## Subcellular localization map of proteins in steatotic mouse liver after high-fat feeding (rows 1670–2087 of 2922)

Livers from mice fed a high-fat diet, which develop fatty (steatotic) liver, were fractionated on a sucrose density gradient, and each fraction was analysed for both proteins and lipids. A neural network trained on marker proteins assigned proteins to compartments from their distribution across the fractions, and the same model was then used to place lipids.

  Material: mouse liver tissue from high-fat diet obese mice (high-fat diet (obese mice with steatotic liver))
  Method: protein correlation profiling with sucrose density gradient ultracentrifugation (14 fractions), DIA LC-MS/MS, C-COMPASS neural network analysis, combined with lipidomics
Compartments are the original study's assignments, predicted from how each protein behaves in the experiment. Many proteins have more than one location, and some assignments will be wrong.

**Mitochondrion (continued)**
Gene name	Description	Note
Fmo4	Dimethylaniline monooxygenase [N-oxide-forming] 4	annotated in UniProt as microsome membrane and endoplasmic reticulum
Fndc3b	Fibronectin type III domain containing 3B	
Foxred1	FAD-dependent oxidoreductase domain-containing protein 1	
Fundc2	FUN14 domain-containing protein 2	
Fxn	Frataxin, mitochondrial	
Gatb	Glutamyl-tRNA(Gln) amidotransferase subunit B, mitochondrial	
Gatd3	Glutamine amidotransferase-like class 1 domain-containing protein 3, mitochondrial	
Gatm	Glycine amidinotransferase, mitochondrial	
Gcat	2-amino-3-ketobutyrate coenzyme A ligase, mitochondrial	
Gcdh	Glutaryl-CoA dehydrogenase, mitochondrial	
Gcsh	Glycine cleavage system H protein, mitochondrial	
Gfer	FAD-linked sulfhydryl oxidase ALR	
Gfm1	Elongation factor G, mitochondrial	
Gfm2	Ribosome-releasing factor 2, mitochondrial	
Ghitm	Growth hormone-inducible transmembrane protein	
Gldc	Glycine dehydrogenase (decarboxylating), mitochondrial	
Glrx2	Glutaredoxin-2, mitochondrial	
Glrx5	Glutaredoxin-related protein 5, mitochondrial	
Gls2	Glutaminase liver isoform, mitochondrial	
Glud1	Glutamate dehydrogenase 1, mitochondrial	
Glyat	Glycine N-acyltransferase	
Gm4952	Glycine N-acyltransferase-like protein	
Gm56451	Predicted gene, 56451	
Gnb4	Guanine nucleotide-binding protein subunit beta-4	
Gnpat	Dihydroxyacetone phosphate acyltransferase	annotated in UniProt as peroxisome
Got2	Aspartate aminotransferase, mitochondrial	
Gpam	Glycerol-3-phosphate acyltransferase 1, mitochondrial	
Gpd2	Glycerol-3-phosphate dehydrogenase, mitochondrial	
Gpt2	Alanine aminotransferase 2	
Grpel1	GrpE protein homolog 1, mitochondrial	
Gtpbp8	GTP-binding protein 8	
Hadh	Hydroxyacyl-coenzyme A dehydrogenase, mitochondrial	
Hadha	Trifunctional enzyme subunit alpha, mitochondrial	
Hadhb	Trifunctional enzyme subunit beta, mitochondrial	
Hars2	Histidine--tRNA ligase, mitochondrial	
Hax1	HCLS1-associated protein X-1	
Hbq1b	Globin d1	
Hdhd3	Haloacid dehalogenase-like hydrolase domain-containing protein 3	
Hdhd5	Haloacid dehalogenase-like hydrolase domain-containing 5	
Hibadh	3-hydroxyisobutyrate dehydrogenase, mitochondrial	
Hibch	3-hydroxyisobutyryl-CoA hydrolase, mitochondrial	
Higd1a	HIG1 domain family member 1A, mitochondrial	
Higd2a	HIG1 domain family member 2A	
Hint2	Adenosine 5'-monophosphoramidase HINT2	
Hmgcl	Hydroxymethylglutaryl-CoA lyase, mitochondrial	
Hmgcs2	Hydroxymethylglutaryl-CoA synthase, mitochondrial	
Hoga1	4-hydroxy-2-oxoglutarate aldolase, mitochondrial	
Hsd17b10	3-hydroxyacyl-CoA dehydrogenase type-2	
Hsd17b8	(3R)-3-hydroxyacyl-CoA dehydrogenase	
Hsd3b5	NADPH-dependent 3-keto-steroid reductase Hsd3b5	
Hsdl1	Inactive hydroxysteroid dehydrogenase-like protein 1	
Hsdl2	Hydroxysteroid dehydrogenase-like protein 2	
Hspa9	Stress-70 protein, mitochondrial	
Hspd1	60 kDa heat shock protein, mitochondrial	
Hspe1	10 kDa heat shock protein, mitochondrial	
Iars2	Isoleucine--tRNA ligase, mitochondrial	
Iba57	Iron-sulfur cluster assembly factor IBA57, mitochondrial	
Idh2	Isocitrate dehydrogenase [NADP], mitochondrial	
Idh3a	Isocitrate dehydrogenase [NAD] subunit alpha, mitochondrial	
Idh3b	Isocitrate dehydrogenase [NAD] subunit, mitochondrial	
Idh3g	Isocitrate dehydrogenase [NAD] subunit gamma 1, mitochondrial	
Il11	Interleukin-11	annotated in UniProt as secreted
Immp1l	Mitochondrial inner membrane protease subunit 1	
Immp2l	Mitochondrial inner membrane protease subunit 2	
Isca2	Iron-sulfur cluster assembly 2 homolog, mitochondrial	
Iscu	Iron-sulfur cluster assembly enzyme ISCU	
Isoc2a	Isochorismatase domain-containing protein 2A	annotated in UniProt as cytoplasm and nucleus
Isoc2b	Isochorismatase domain-containing protein 2B	annotated in UniProt as cytoplasm and nucleus
Ivd	Isovaleryl-CoA dehydrogenase, mitochondrial	
Keg1	Glycine N-acyltransferase-like protein Keg1	annotated in UniProt as cytoplasm and cytoskeleton
Kgd4	Alpha-ketoglutarate dehydrogenase component 4	
Kmo	Kynurenine 3-monooxygenase	
L2hgdh	L-2-hydroxyglutarate dehydrogenase, mitochondrial	
Lactb	Serine beta-lactamase-like protein LACTB, mitochondrial	
Lars2	Probable leucine--tRNA ligase, mitochondrial	
Ldhd	Probable D-lactate dehydrogenase, mitochondrial	
Letm1	Mitochondrial proton/calcium exchanger protein	
Letmd1	LETM1 domain-containing protein 1	
Lipt2	Octanoyl-[acyl-carrier-protein]:protein N-octanoyltransferase LIPT2, mitochondrial	
Lonp1	Lon protease homolog, mitochondrial	
Lrpprc	Leucine-rich PPR motif-containing protein, mitochondrial	
Lyrm4	LYR motif-containing protein 4	
Maip1	m-AAA protease-interacting protein 1, mitochondrial	
Maoa	Amine oxidase [flavin-containing] A	
Maob	Amine oxidase [flavin-containing] B	
Mars2	Methionine--tRNA ligase, mitochondrial	
Mcat	Malonyl-CoA-acyl carrier protein transacylase, mitochondrial	
Mccc1	Methylcrotonoyl-CoA carboxylase subunit alpha, mitochondrial	
Mccc2	Methylcrotonoyl-CoA carboxylase beta chain, mitochondrial	
Mcee	Methylmalonyl-CoA epimerase, mitochondrial	
Mcu	Calcium uniporter protein, mitochondrial	
Mcur1	Mitochondrial calcium uniporter regulator 1	
Mdh2	Malate dehydrogenase, mitochondrial	
Me2	NAD-dependent malic enzyme, mitochondrial	
Mecr	Enoyl-[acyl-carrier-protein] reductase, mitochondrial	
Metap1d	Methionine aminopeptidase 1D, mitochondrial	
Mfn1	Mitofusin-1	
Mfn2	Mitofusin-2	
Mgst3	Glutathione S-transferase 3, mitochondrial	
Micos10	MICOS complex subunit Mic10	
Micos13	MICOS complex subunit MIC13	
Micu2	Calcium uptake protein 2, mitochondrial	
Mief2	Mitochondrial dynamics protein MID49	
Mlycd	Malonyl-CoA decarboxylase, mitochondrial	
Mmaa	Methylmalonic aciduria type A homolog, mitochondrial	
Mmab	Corrinoid adenosyltransferase MMAB	
Mmut	Methylmalonyl-CoA mutase, mitochondrial	
Mocs1	Molybdenum cofactor biosynthesis protein 1	
Mpc1	Mitochondrial pyruvate carrier 1	
Mpc2	Mitochondrial pyruvate carrier 2	
Mpst	3-mercaptopyruvate sulfurtransferase	
Mrpl1	Large ribosomal subunit protein uL1m	
Mrpl10	Large ribosomal subunit protein uL10m	
Mrpl11	Large ribosomal subunit protein uL11m	
Mrpl12	Large ribosomal subunit protein bL12m	
Mrpl13	Large ribosomal subunit protein uL13m	
Mrpl14	Large ribosomal subunit protein uL14m	
Mrpl15	Large ribosomal subunit protein uL15m	
Mrpl16	Large ribosomal subunit protein uL16m	
Mrpl17	Large ribosomal subunit protein bL17m	
Mrpl18	Large ribosomal subunit protein uL18m	
Mrpl19	Large ribosomal subunit protein bL19m	
Mrpl21	Large ribosomal subunit protein bL21m	
Mrpl22	Large ribosomal subunit protein uL22m	
Mrpl23	Large ribosomal subunit protein uL23m	
Mrpl24	Large ribosomal subunit protein uL24m	
Mrpl27	Large ribosomal subunit protein bL27m	
Mrpl28	Large ribosomal subunit protein bL28m	
Mrpl30	Large ribosomal subunit protein uL30m	
Mrpl32	Large ribosomal subunit protein bL32m	
Mrpl33	Large ribosomal subunit protein bL33m	
Mrpl34	Large ribosomal subunit protein bL34m	
Mrpl37	Large ribosomal subunit protein mL37	
Mrpl39	Large ribosomal subunit protein mL39	
Mrpl4	Large ribosomal subunit protein uL4m	
Mrpl41	Large ribosomal subunit protein mL41	
Mrpl42	Large ribosomal subunit protein mL42	
Mrpl43	Large ribosomal subunit protein mL43	
Mrpl44	Large ribosomal subunit protein mL44	
Mrpl45	Large ribosomal subunit protein mL45	
Mrpl46	Large ribosomal subunit protein mL46	
Mrpl47	Large ribosomal subunit protein uL29m	
Mrpl49	Large ribosomal subunit protein mL49	
Mrpl50	Large ribosomal subunit protein mL50	
Mrpl51	Large ribosomal subunit protein mL51	
Mrpl53	Large ribosomal subunit protein mL53	
Mrpl55	Large ribosomal subunit protein mL55	
Mrpl58	Large ribosomal subunit protein mL62	
Mrpl9	Large ribosomal subunit protein bL9m	
Mrps11	Small ribosomal subunit protein uS11m	
Mrps15	Small ribosomal subunit protein uS15m	
Mrps16	Small ribosomal subunit protein bS16m	
Mrps18a	Large ribosomal subunit protein mL66	
Mrps18b	Small ribosomal subunit protein mS40	
Mrps2	Small ribosomal subunit protein uS2m	
Mrps22	Small ribosomal subunit protein mS22	
Mrps23	Small ribosomal subunit protein mS23	
Mrps24	Small ribosomal subunit protein uS3m	
Mrps25	Small ribosomal subunit protein mS25	
Mrps26	Small ribosomal subunit protein mS26	
Mrps27	Small ribosomal subunit protein mS27	
Mrps28	Small ribosomal subunit protein bS1m	
Mrps30	Large ribosomal subunit protein mL65	
Mrps31	Small ribosomal subunit protein mS31	
Mrps33	Small ribosomal subunit protein mS33	
Mrps34	Small ribosomal subunit protein mS34	
Mrps5	Small ribosomal subunit protein uS5m	
Mrps7	Small ribosomal subunit protein uS7m	
Mrps9	Small ribosomal subunit protein uS9m	
Mrrf	Ribosome-recycling factor, mitochondrial	
Msrb2	Methionine-R-sulfoxide reductase B2, mitochondrial	
Mt-Cyb	Cytochrome b	
Mtarc1	Mitochondrial amidoxime-reducing component 1	
Mtarc2	Mitochondrial amidoxime reducing component 2	
Mtatp6	ATP synthase F(0) complex subunit a	
Mtatp8	ATP synthase F(0) complex subunit 8	
Mtch1	Mitochondrial carrier homolog 1	
Mtco1	Cytochrome c oxidase subunit 1	
Mtco2	Cytochrome c oxidase subunit 2	
Mterf2	Transcription termination factor 2, mitochondrial	
Mtfp1	Mitochondrial fission process protein 1	
Mtg1	Mitochondrial ribosome-associated GTPase 1	
Mtif2	Translation initiation factor IF-2, mitochondrial	
Mtif3	Translation initiation factor IF-3, mitochondrial	
Mtnd1	NADH-ubiquinone oxidoreductase chain 1	
Mtnd4	NADH-ubiquinone oxidoreductase chain 4	
Mtnd5	NADH-ubiquinone oxidoreductase chain 5	
Mtpap	Poly(A) RNA polymerase, mitochondrial	
Mtx1	Metaxin-1	
Mtx2	Metaxin-2	
Myo19	Unconventional myosin-XIX	
Nadk2	NAD kinase 2, mitochondrial	
Nags	N-acetylglutamate synthase, mitochondrial	
Nars2	Asparaginyl-tRNA synthetase	
Ndufa1	NADH dehydrogenase [ubiquinone] 1 alpha subcomplex subunit 1	
Ndufa10	NADH dehydrogenase [ubiquinone] 1 alpha subcomplex subunit 10, mitochondrial	
Ndufa12	NADH dehydrogenase [ubiquinone] 1 alpha subcomplex subunit 12	
Ndufa13	NADH dehydrogenase [ubiquinone] 1 alpha subcomplex subunit 13	
Ndufa2	NADH dehydrogenase [ubiquinone] 1 alpha subcomplex subunit 2	
Ndufa3	NADH dehydrogenase [ubiquinone] 1 alpha subcomplex subunit 3	
Ndufa4	Cytochrome c oxidase subunit NDUFA4	
Ndufa5	NADH dehydrogenase [ubiquinone] 1 alpha subcomplex subunit 5	
Ndufa7	NADH dehydrogenase [ubiquinone] 1 alpha subcomplex subunit 7	
Ndufa8	NADH dehydrogenase [ubiquinone] 1 alpha subcomplex subunit 8	
Ndufa9	NADH dehydrogenase [ubiquinone] 1 alpha subcomplex subunit 9, mitochondrial	
Ndufaf2	NADH dehydrogenase [ubiquinone] 1 alpha subcomplex assembly factor 2	
Ndufaf3	NADH dehydrogenase [ubiquinone] 1 alpha subcomplex assembly factor 3	
Ndufaf4	NADH dehydrogenase [ubiquinone] 1 alpha subcomplex assembly factor 4	
Ndufaf7	Protein arginine methyltransferase NDUFAF7, mitochondrial	
Ndufb1	NADH dehydrogenase [ubiquinone] 1 beta subcomplex subunit 1	
Ndufb10	NADH dehydrogenase [ubiquinone] 1 beta subcomplex subunit 10	
Ndufb11	NADH dehydrogenase [ubiquinone] 1 beta subcomplex subunit 11, mitochondrial	
Ndufb2	NADH dehydrogenase [ubiquinone] 1 beta subcomplex subunit 2, mitochondrial	
Ndufb3	NADH dehydrogenase [ubiquinone] 1 beta subcomplex subunit 3	
Ndufb4	NADH dehydrogenase [ubiquinone] 1 beta subcomplex subunit 4	
Ndufb5	NADH dehydrogenase [ubiquinone] 1 beta subcomplex subunit 5, mitochondrial	
Ndufb6	NADH dehydrogenase [ubiquinone] 1 beta subcomplex subunit 6	
Ndufb7	NADH dehydrogenase [ubiquinone] 1 beta subcomplex subunit 7	
Ndufb8	NADH dehydrogenase [ubiquinone] 1 beta subcomplex subunit 8, mitochondrial	
Ndufb9	NADH dehydrogenase [ubiquinone] 1 beta subcomplex subunit 9	
Ndufc1	NADH dehydrogenase [ubiquinone] 1 subunit C1, mitochondrial	
Ndufc2	NADH dehydrogenase [ubiquinone] 1 subunit C2	
Ndufs1	NADH:ubiquinone oxidoreductase core subunit S1	
Ndufs3	NADH dehydrogenase [ubiquinone] iron-sulfur protein 3, mitochondrial	
Ndufs5	NADH dehydrogenase [ubiquinone] iron-sulfur protein 5	
Ndufs6	NADH dehydrogenase [ubiquinone] iron-sulfur protein 6, mitochondrial	
Ndufs7	NADH dehydrogenase [ubiquinone] iron-sulfur protein 7, mitochondrial	
Ndufs8	NADH dehydrogenase [ubiquinone] iron-sulfur protein 8, mitochondrial	
Ndufv2	NADH dehydrogenase [ubiquinone] flavoprotein 2, mitochondrial	
Ndufv3	NADH:ubiquinone oxidoreductase core subunit V3	
Nfs1	Cysteine desulfurase	
Nfu1	NFU1 iron-sulfur cluster scaffold homolog, mitochondrial	
Nipsnap1	Protein NipSnap homolog 1	
Nipsnap2	Glioblastoma amplified sequence	
Nipsnap3b	Protein NipSnap homolog 3B	annotated in UniProt as cytoplasm and cytosol
Nlrx1	NLR family member X1	
Nmnat3	Nicotinamide/nicotinic acid mononucleotide adenylyltransferase 3	
Nt5dc3	5'-nucleotidase domain-containing protein 3	
Nubpl	Iron-sulfur cluster transfer protein NUBPL	
Nudt13	NAD(P)H pyrophosphatase NUDT13, mitochondrial	
Nudt6	Nucleoside diphosphate-linked moiety X motif 6	
Nudt8	Mitochondrial coenzyme A diphosphatase NUDT8	
Oat	Ornithine aminotransferase, mitochondrial	
Ociad1	OCIA domain-containing protein 1	annotated in UniProt as endosome
Ociad2	OCIA domain-containing protein 2	
Ogdh	2-oxoglutarate dehydrogenase complex component E1	
Oma1	Metalloendopeptidase OMA1, mitochondrial	
Opa3	Optic atrophy 3 protein homolog	
Otc	Ornithine transcarbamylase, mitochondrial	
Oxa1l	Mitochondrial inner membrane protein OXA1L	
Oxsm	3-oxoacyl-[acyl-carrier-protein] synthase, mitochondrial	
Pam16	Mitochondrial import inner membrane translocase subunit TIM16	
Parl	Presenilin-associated rhomboid-like protein, mitochondrial	
Pcbd2	Pterin-4-alpha-carbinolamine dehydratase 2	
Pcca	Propionyl-CoA carboxylase alpha chain, mitochondrial	
Pck2	Phosphoenolpyruvate carboxykinase [GTP], mitochondrial	
Pdha1	Pyruvate dehydrogenase E1 component subunit alpha, somatic form, mitochondrial	
Pdhb	Pyruvate dehydrogenase E1 component subunit beta, mitochondrial	
Pdhx	Pyruvate dehydrogenase protein X component, mitochondrial	
Pdk1	[Pyruvate dehydrogenase (acetyl-transferring)] kinase isozyme 1, mitochondrial	
Pdk2	[Pyruvate dehydrogenase (acetyl-transferring)] kinase isozyme 2, mitochondrial	
Pdp2	[Pyruvate dehydrogenase [acetyl-transferring]]-phosphatase 2, mitochondrial	
Pdpr	Pyruvate dehydrogenase phosphatase regulatory subunit, mitochondrial	
Pecr	Peroxisomal trans-2-enoyl-CoA reductase	
Pet117	Protein PET117 homolog, mitochondrial	
Pex12	Peroxisome assembly protein 12	annotated in UniProt as peroxisome
Phb1	Prohibitin 1	
Phb2	Prohibitin-2	
Pigw	Glucosaminyl-phosphatidylinositol-acyltransferase PIGW	annotated in UniProt as endoplasmic reticulum
Pitrm1	Presequence protease, mitochondrial	
Pmpca	Mitochondrial-processing peptidase subunit alpha	
Pmpcb	Mitochondrial-processing peptidase subunit beta	
Pnpla8	Calcium-independent phospholipase A2-gamma	
Pnpt1	Polyribonucleotide nucleotidyltransferase 1, mitochondrial	
Poldip2	Polymerase delta-interacting protein 2	
Polg2	DNA polymerase subunit gamma-2	
Pomt1	Protein O-mannosyl-transferase 1	annotated in UniProt as endoplasmic reticulum
Ppif	Peptidyl-prolyl cis-trans isomerase F, mitochondrial	
Ppm1k	Protein phosphatase Mn(2+)-dependent 1K	
Ppox	Protoporphyrinogen oxidase	
Prdx3	Thioredoxin-dependent peroxide reductase, mitochondrial	
Prodh	Proline dehydrogenase 1, mitochondrial	
Prodh2	Hydroxyproline dehydrogenase	
Prorp	Mitochondrial ribonuclease P catalytic subunit	
Ptcd1	Pentatricopeptide repeat-containing protein 1, mitochondrial	
Ptcd2	Pentatricopeptide repeat-containing protein 2, mitochondrial	
Ptcd3	Small ribosomal subunit protein mS39	
Ptges2	Prostaglandin E synthase 2	annotated in UniProt as Golgi and nucleus
Ptpmt1	Phosphatidylglycerophosphatase and protein-tyrosine phosphatase 1	
Ptrh2	Peptidyl-tRNA hydrolase 2, mitochondrial	
Pxmp2	Peroxisomal membrane protein 2	
Pycr2	Pyrroline-5-carboxylate reductase 2	
Pyurf	Protein preY, mitochondrial	
Q8VE95	UPF0598 protein C8orf82 homolog	
Q9CWB7	Glutaredoxin-like protein C5orf63 homolog	
Qrsl1	Glutamyl-tRNA(Gln) amidotransferase subunit A, mitochondrial	
Rars2	Probable arginine--tRNA ligase, mitochondrial	
Rbfa	Putative ribosome-binding factor A, mitochondrial	
Rdh13	Retinol dehydrogenase 13	
Rhot2	Mitochondrial Rho GTPase 2	
Riok1	Serine/threonine-protein kinase RIO1	annotated in UniProt as cytoplasm and cytosol
Rmdn1	Regulator of microtubule dynamics protein 1	annotated in UniProt as cytoplasm and cytoskeleton
Rmdn2	Regulator of microtubule dynamics protein 2	annotated in UniProt as membrane and cytoplasm
Rmdn3	Regulator of microtubule dynamics protein 3	
Rmnd1	Required for meiotic nuclear division protein 1 homolog	
Romo1	Reactive oxygen species modulator 1	
Rpusd3	Mitochondrial mRNA pseudouridine synthase Rpusd3	
Rpusd4	Pseudouridylate synthase RPUSD4, mitochondrial	
Rtn4ip1	NAD(P)H oxidoreductase RTN4IP1, mitochondrial	
Samm50	Sorting and assembly machinery component 50 homolog	
Sardh	Sarcosine dehydrogenase, mitochondrial	
Sars2	Serine--tRNA ligase, mitochondrial	
Sco2	Protein SCO2 homolog, mitochondrial	
Sdha	Succinate dehydrogenase [ubiquinone] flavoprotein subunit, mitochondrial	
Sdhaf2	Succinate dehydrogenase assembly factor 2, mitochondrial	
Sdhb	Succinate dehydrogenase [ubiquinone] iron-sulfur subunit, mitochondrial	
Sdhc	Succinate dehydrogenase cytochrome b560 subunit, mitochondrial	
Sdhd	Succinate dehydrogenase [ubiquinone] cytochrome b small subunit, mitochondrial	
Sdr39u1	Epimerase family protein SDR39U1	
Serac1	Protein SERAC1	
Sfmbt2	Scm-like with four mbt domains 2	
Sfxn1	Sideroflexin-1	
Sfxn2	Sideroflexin-2	
Sfxn5	Sideroflexin-5	
Shmt2	Serine hydroxymethyltransferase, mitochondrial	
Shprh	E3 ubiquitin-protein ligase SHPRH	
Sirt3	NAD-dependent protein deacetylase sirtuin-3	
Sirt4	NAD-dependent protein lipoamidase sirtuin-4, mitochondrial	
Slc25a1	Tricarboxylate transport protein, mitochondrial	
Slc25a10	Mitochondrial dicarboxylate carrier	
Slc25a11	Mitochondrial 2-oxoglutarate/malate carrier protein	
Slc25a12	Electrogenic aspartate/glutamate antiporter SLC25A12, mitochondrial	
Slc25a13	Electrogenic aspartate/glutamate antiporter SLC25A13, mitochondrial	
Slc25a15	Mitochondrial ornithine transporter 1	
Slc25a17	Peroxisomal membrane protein PMP34	annotated in UniProt as cytoplasm and peroxisome
Slc25a20	Mitochondrial carnitine/acylcarnitine carrier protein	
Slc25a22	Mitochondrial glutamate carrier 1	
Slc25a23	Mitochondrial adenyl nucleotide antiporter SLC25A23	
Slc25a26	Mitochondrial S-adenosylmethionine carrier protein	
Slc25a3	Solute carrier family 25 member 3	
Slc25a30	Kidney mitochondrial carrier protein 1	
Slc25a32	Solute carrier family 25 member 32	
Slc25a33	Solute carrier family 25 member 33	
Slc25a35	Solute carrier family 25, member 35	
Slc25a38	Mitochondrial glycine transporter	
Slc25a4	ADP/ATP translocase 1	
Slc25a40	Mitochondrial glutathione transporter SLC25A40	
Slc25a42	Mitochondrial coenzyme A transporter SLC25A42	
Slc25a44	Solute carrier family 25 member 44	
Slc25a45	Solute carrier family 25 member 45	
Slc25a46	Mitochondrial outer membrane protein SLC25A46	
Slc25a47	Solute carrier family 25 member 47	
Slc25a5	ADP/ATP translocase 2	
Slc3a1	Amino acid transporter heavy chain SLC3A1	annotated in UniProt as cell membrane and apical cell membrane
Slirp	SRA stem-loop-interacting RNA-binding protein, mitochondrial	
Smdt1	Essential MCU regulator, mitochondrial	
Smim12	Small integral membrane protein 12	annotated in UniProt as membrane
Smim26	Gene model 561, (NCBI)	
Sod2	Superoxide dismutase [Mn], mitochondrial	
Spryd4	SPRY domain-containing protein 4	
Spta1	Spectrin alpha chain, erythrocytic 1	annotated in UniProt as cytoplasm and cytoskeleton
Sqor	Sulfide:quinone oxidoreductase, mitochondrial	
Ssbp1	Single-stranded DNA-binding protein	
Stmp1	Short transmembrane mitochondrial protein 1	
Stoml2	Stomatin-like protein 2, mitochondrial	
Sucla2	Succinate--CoA ligase [ADP-forming] subunit beta, mitochondrial	
Suclg1	Succinate--CoA ligase [ADP/GDP-forming] subunit alpha, mitochondrial	
Suclg2	Succinate--CoA ligase [GDP-forming] subunit beta, mitochondrial	
Sugct	Succinyl-CoA:glutarate CoA-transferase	
Suox	Sulfite oxidase, mitochondrial	
Supv3l1	ATP-dependent RNA helicase SUPV3L1, mitochondrial	
Surf1	SURF1-like protein	
Sytl2	Synaptotagmin-like protein 2	annotated in UniProt as melanosome membrane and cell membrane
Taco1	Translational activator of cytochrome c oxidase 1	
Tars2	Threonine--tRNA ligase, mitochondrial	
Tbrg4	FAST kinase domain-containing protein 4	
Tdrkh	Tudor and KH domain containing protein	
Tfam	Transcription factor A, mitochondrial	
Tfb1m	Dimethyladenosine transferase 1, mitochondrial	
Tha1	L-threonine aldolase	
Them4	Acyl-coenzyme A thioesterase THEM4	
Thnsl1	Threonine synthase-like 1	
Timm10	Mitochondrial import inner membrane translocase subunit Tim10	
Timm13	Mitochondrial import inner membrane translocase subunit Tim13	
Timm21	Mitochondrial import inner membrane translocase subunit Tim21	
Timm23	Mitochondrial import inner membrane translocase subunit TIM23	
Timm29	Mitochondrial import inner membrane translocase subunit Tim29	
Timm44	Mitochondrial import inner membrane translocase subunit TIM44	
Timm50	Mitochondrial import inner membrane translocase subunit TIM50	
Timm8a1	Mitochondrial import inner membrane translocase subunit Tim8 A	
Timm8b	Mitochondrial import inner membrane translocase subunit Tim8 B	
Timm9	Mitochondrial import inner membrane translocase subunit Tim9	
Timmdc1	Complex I assembly factor TIMMDC1, mitochondrial	
Tk2	Thymidine kinase 2, mitochondrial	
Tmem11	Transmembrane protein 11, mitochondrial	
Tmem126a	Transmembrane protein 126A	
Tmem126b	Complex I assembly factor TMEM126B, mitochondrial	
Tmem160	Transmembrane protein 160	
Tmem177	Transmembrane protein 177	
Tmem186	Transmembrane protein 186	
Tmem256	Transmembrane protein 256	annotated in UniProt as membrane
Tmem70	Transmembrane protein 70, mitochondrial	
Tmlhe	Trimethyllysine dioxygenase, mitochondrial	
Tomm22	Mitochondrial import receptor subunit TOM22 homolog	
Tomm40	Mitochondrial import receptor subunit TOM40 homolog	
Tomm40l	Mitochondrial import receptor subunit TOM40B	
Tomm6	Mitochondrial import receptor subunit TOM6 homolog	
Tomm70	Mitochondrial import receptor subunit TOM70	
Trabd	TraB domain-containing protein	
Trap1	Heat shock protein 75 kDa, mitochondrial	
Trim43b	Tripartite motif-containing 43B	
Trmu	Mitochondrial tRNA-specific 2-thiouridylase 1	
Tsfm	Elongation factor Ts, mitochondrial	
Tspo	Translocator protein	
Tst	Thiosulfate sulfurtransferase	
Tstd3	Thiosulfate sulfurtransferase/rhodanese-like domain-containing protein 3	
Tufm	Elongation factor Tu, mitochondrial	
Uqcc5	Ubiquinol-cytochrome c reductase complex assembly factor 5	